**Rattus norvegicus pRM10 – Nucleic acid binding factor pRM10 [Q9Z0U8]**

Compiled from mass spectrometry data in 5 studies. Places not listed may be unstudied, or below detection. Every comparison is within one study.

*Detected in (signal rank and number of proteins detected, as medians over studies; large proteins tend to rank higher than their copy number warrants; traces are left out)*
- INS-1E cells: rank 390 of 2500 (1 study)
- neurointermediate lobe of pituitary: rank 920 of 7800 (1 study)
- liver microtissues: rank 340 of 880 (1 study)
- visual cortex: rank 820 of 1900 (1 study)
- thymus: rank 1200 of 3800 (1 study)